**rpoH RNA polymerase sigma factor RpoH, Zymomonas mobilis**

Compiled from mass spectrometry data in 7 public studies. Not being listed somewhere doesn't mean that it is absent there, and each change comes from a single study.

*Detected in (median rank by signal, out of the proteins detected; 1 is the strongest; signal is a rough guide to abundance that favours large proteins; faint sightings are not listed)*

• cultured cells	no. 840 of 1500 (7 studies, 620 to 960)

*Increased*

• oxygen exposure for 30 min vs anaerobic time zero, in Zymomonas mobilis ZM4 cultures in minimal glucose medium: 1.6× (n=3)
• oxygen exposure for 60 min vs anaerobic time zero, in Zymomonas mobilis ZM4 cultures in minimal glucose medium: 1.6× (n=3)
• oxygen exposure for 120 min vs anaerobic time zero, in Zymomonas mobilis ZM4 cultures in minimal glucose medium: 1.6× (n=3)
• cellobiose-adapted growth vs glucose growth, in cell pellets of Zymomonas mobilis ZM4 expressing Caulobacter crescentus glycosyl hydrolase GH3: 1.5× (n=3)
• cellobiose-adapted growth vs glucose growth, in extracellular fraction (culture supernatant) of Zymomonas mobilis ZM4 expressing Caulobacter crescentus glycosyl hydrolase GH3: 1.8× (n=3)
• aerobic vs anaerobic growth, rich medium, growth phase, in Zymomonas mobilis ZM4 cells grown in rich medium with glucose: 2.2× (n=3)
• 6 h vs first sample during ammonium-limited shift to N2 fixation, in anaerobic minimal-medium cultures of Zymomonas mobilis ZM4 grown on glucose: 2.3× (n=3)
• 0.8 M ethanol vs untreated minimal medium, in Zymomonas mobilis ZM4 cultures grown anaerobically: 1.6× (n=3)
• 0.1 M isobutanol vs untreated minimal medium, in Zymomonas mobilis ZM4 cultures grown anaerobically: 2.1× (n=4)
• 0.15 M isobutanol vs untreated minimal medium, in Zymomonas mobilis ZM4 cultures grown anaerobically: 3× (n=4)